# Rattus norvegicus Tpm4 Tropomyosin alpha-4 chain

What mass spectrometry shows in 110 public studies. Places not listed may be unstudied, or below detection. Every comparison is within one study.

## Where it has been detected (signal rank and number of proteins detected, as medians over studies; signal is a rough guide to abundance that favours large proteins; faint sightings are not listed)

spleen — rank 6 of 2600 (1 study)
bone marrow mesenchymal stromal cells — rank 13 of 7300 (1 study)
cardiac fibroblasts — rank 11 of 2800 (1 study)
lung — rank 22 of 5100 (3 studies, 7 to 55)
glomerulus — rank 28 of 6200 (1 study)
astrocytes — rank 74 of 2200 (2 studies, 52 to 96)
kidney tubules — rank 120 of 5900 (1 study)
atrial cardiomyocytes — rank 120 of 4400 (1 study)
INS-1 832/13 cells — rank 120 of 3200 (1 study)
PC12 cells — rank 140 of 3600 (3 studies, 120 to 380)
trigeminal ganglion — rank 200 of 4800 (1 study)
skeletal muscle — rank 150 of 2600 (2 studies, 86 to 200)
cerebrospinal fluid — rank 91 of 990 (1 study)
submandibular gland — rank 260 of 4700 (1 study)
cardiomyocytes — rank 240 of 3500 (4 studies, 35 to 1300)
INS-1 cells — rank 300 of 5000 (1 study)
cardiomyocyte-neuron co-culture — rank 230 of 2500 (1 study)
kidney — rank 290 of 4000 (6 studies, 67 to 720)
heart primordium — rank 420 of 7200 (1 study)
Sertoli cells — rank 340 of 4400 (1 study)
INS-1E cells — rank 450 of 6300 (2 studies, 180 to 720)
skin — rank 160 of 780 (1 study)
colon — rank 280 of 1800 (1 study)
periodontal ligament — rank 95 of 190 (1 study)
C6 cells — rank 240 of 1100 (2 studies, 130 to 340)
cultured neuronal cells — rank 580 of 6300 (1 study)
biotube graft — rank 310 of 1600 (1 study)
left atrium — rank 600 of 5600 (1 study)
primitive heart tube — rank 730 of 7100 (1 study)
cochlea — rank 390 of 2000 (1 study)
heart left ventricle — rank 540 of 3300 (5 studies, 360 to 730)
heart ventricle — rank 460 of 2100 (1 study)
oligodendrocyte precursor cells — rank 580 of 3400 (1 study)
right atrium — rank 760 of 5700 (1 study)
bronchoalveolar lavage fluid — rank 340 of 1100 (1 study)
heart — rank 490 of 2100 (12 studies, middle half 380 to 600)
right ventricle — rank 610 of 3200 (2 studies, 550 to 660)
visual cortex — rank 500 of 1900 (1 study)
left ventricle — rank 980 of 5400 (1 study)
NR8383 macrophages — rank 480 of 1300 (1 study)
muscle — rank 540 of 1400 (1 study)
nucleus accumbens — rank 1100 of 5900 (2 studies, 690 to 1500)
medial prefrontal cortex — rank 980 of 4500 (1 study)
blood — rank 560 of 1400 (1 study)
spinal cord — rank 1200 of 5500 (4 studies, 290 to 1400)
NR8383 cells — rank 980 of 3700 (2 studies, 370 to 1600)
testis — rank 940 of 3000 (4 studies, 510 to 1200)
liver — rank 1000 of 3300 (12 studies, middle half 610 to 1500)
cerebral cortex — rank 1100 of 3900 (1 study)
cerebellar white matter — rank 1300 of 4900 (1 study)
cerebellum molecular layer — rank 1300 of 5100 (1 study)
hippocampus — rank 1300 of 4400 (9 studies, middle half 1200 to 1500)
cortical neurons — rank 1300 of 3300 (2 studies, 1200 to 1300)
neurointermediate lobe of pituitary — rank 2000 of 7400 (2 studies, 1800 to 2200)
frontal cortex — rank 1900 of 5800 (2 studies, 1800 to 2000)
brain — rank 1500 of 3300 (8 studies, middle half 800 to 1900)
R28 cells — rank 1800 of 4200 (1 study)
spinal dorsal horn — rank 1100 of 1700 (1 study)
RCS cells — rank 1600 of 3400 (1 study)
neocortex — rank 1600 of 3300 (1 study)
lateral septum — rank 1800 of 3800 (1 study)
ovary — rank 1700 of 2400 (1 study)
medial amygdala — rank 2600 of 4500 (1 study)
spermatids — rank 2600 of 4200 (1 study)
spermatocytes — rank 2800 of 4300 (1 study)

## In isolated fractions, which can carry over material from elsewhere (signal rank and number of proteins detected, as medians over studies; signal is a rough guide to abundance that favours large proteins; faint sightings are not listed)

precision-cut lung slices, culture medium — rank 21 of 220 (1 study)
spleen, extracellular matrix extract — rank 35 of 480 (1 study)
cardiomyocytes, membranes and myofilaments — rank 120 of 1500 (1 study)
neonatal ventricular myocytes, culture medium — rank 89 of 620 (1 study)
PC12 cells, culture medium — rank 140 of 1600 (2 studies, 120 to 160)
NR8383 cells, culture medium — rank 84 of 450 (1 study)
C6 cells, culture medium — rank 120 of 630 (1 study)
NR8383 macrophages, culture medium — rank 120 of 540 (1 study)
INS-1E cells, nucleus — rank 690 of 9300 (1 study)
INS-1E cells, cytoplasm — rank 590 of 6800 (1 study)
right ventricle, mitochondria — rank 460 of 2500 (1 study)
juxtamedullary renal cortex, depleted of abundant proteins — rank 360 of 1500 (1 study)
outer renal cortex, depleted of abundant proteins — rank 380 of 1500 (1 study)
liver, microsomes — rank 1300 of 5400 (1 study)
INS-1E cells, membranes — rank 2200 of 9300 (1 study)

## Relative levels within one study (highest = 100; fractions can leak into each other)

spleen 100, lung 66, kidney 24, heart 19, down to testis 3
skeletal muscle 100, lung 81, kidney 35, testis 7
fractions of INS-1E cells: cytoplasm 100, nucleus 97, whole 58, membranes 19

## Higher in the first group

hypoxia-ischemia with placebo vs sham surgery — right brain hemisphere of postnatal day 7 Wistar rat pups — 1.6-fold (n=12)
MCAO with 14 days reperfusion vs sham — right cerebral cortex of adult rats — 2.1-fold (n=4)
myocardial infarction vs sham operation, 15 days after operation — heart tissue of rats — 1.9-fold (n=3)
Tbx18 transduction vs GFP transduction — neonatal rat ventricular myocytes in culture — 2.5-fold (n=5)

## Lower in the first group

angiotumoroid (tumor cells plus microvascular fragments) vs microvascular fragment spheroid — angiotumoroids of primary rat breast tumor cells co-cultured with adipose-derived microvascular fragments in low-attachment culture vs spheroids of rat adipose-derived microvascular fragments grown in low-attachment culture — 1.5-fold (n=4)
3 days of differentiation vs undifferentiated myoblasts — membrane-enriched fraction of rat L6 myoblast cell line differentiated into myotubes — 2.1-fold (n=3)
7-day myotubes vs undifferentiated myoblasts — membrane-enriched fraction of rat L6 myoblast cell line differentiated into myotubes — 3.6-fold (n=3)

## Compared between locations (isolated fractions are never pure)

C6 glioma cells vs astrocytes — Rattus norvegicus — 3.3-fold lower (n=11)
cardiac fibroblasts vs cardiomyocytes — Rattus norvegicus — 2.2-fold higher (n=3)
defect callus with scaffold vs contralateral bone, diabetic rats, 21 days — femoral bone tissue of rats — 1.5-fold higher (n=4)
membrane fraction vs total lysate — Rattus norvegicus INS-1E cells — 3.9-fold lower (n=3)
nucleus vs total lysate — Rattus norvegicus INS-1E cells — 1.6-fold higher (n=3)
kidney vs lung — Rattus norvegicus — 2.4-fold lower (n=8, technical repeats)
kidney vs liver — Rattus norvegicus — 2.3-fold higher (n=3)
tubules vs glomeruli, after ex vivo perifusion — Rattus norvegicus — 1.9-fold lower (n=3)
liver vs brain — Rattus norvegicus — 2.3-fold higher (n=8, technical repeats)
lung vs kidney — Rattus norvegicus — 2.2-fold higher (n=4)
leg muscle vs kidney — Rattus norvegicus — 3.2-fold higher (n=4)
testis vs liver, both fresh frozen — Rattus norvegicus — 3-fold lower (n=4)
testis vs kidney — Rattus norvegicus — 5-fold lower (n=4)